Title: SCO2339 (FHA domain-containing protein), Streptomyces coelicolor

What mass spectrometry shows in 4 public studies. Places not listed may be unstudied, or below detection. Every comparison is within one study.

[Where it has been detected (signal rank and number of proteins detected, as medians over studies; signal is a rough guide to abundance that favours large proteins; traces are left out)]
• cultured cells; rank 780 of 1900 (4 studies, 490 to 1200)

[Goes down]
• strain 2H1I vs wild type [Streptomyces coelicolor colonies grown on SFM agar]: 1.9× (n=3)
• strain 9H1A vs wild type [Streptomyces coelicolor colonies grown on SFM agar]: 2.6× (n=3)